Title: Uncharacterized protein (C08F8.3), Caenorhabditis elegans [Q17829]

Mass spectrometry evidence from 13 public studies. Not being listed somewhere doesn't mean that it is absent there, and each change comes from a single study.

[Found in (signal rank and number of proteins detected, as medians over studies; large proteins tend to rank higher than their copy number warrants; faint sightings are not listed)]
- whole organism; rank 2300 of 4500 (3 studies, 2300 to 2500)
- whole body; rank 2600 of 5100 (3 studies, 2400 to 3100)
- whole animal; rank 2800 of 5000 (3 studies, 1700 to 3600)
- young adult; rank 2900 of 5400 (1 study)

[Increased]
- whole 4-day-old adult Caenorhabditis elegans EG1285 unc-47p::GFP GABAergic reporter worms; 200 µg/mL silica nanoparticles vs water mock control: 1.9-fold (n=6)

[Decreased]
- insoluble protein aggregates from Caenorhabditis elegans; day 6 vs day 0, wild type: quantified only in wt D0 (n=3)
- whole adult C. elegans worms; daf-2(e1370) vs wild type, both at day 15 of adulthood: 4.1-fold (n=4)
- whole wild-type Caenorhabditis elegans worms grown on E. coli; metformin (100 mM) vs untreated, in wild-type worms: 1.5-fold (n=3)

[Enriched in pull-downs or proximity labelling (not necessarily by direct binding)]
- TurboID proximity-labelling pull-downs from adult Caenorhabditis elegans; TurboID::PRG-1 pull-down vs TurboID::PIE-1 3'UTR control: 9.6-fold (n=3)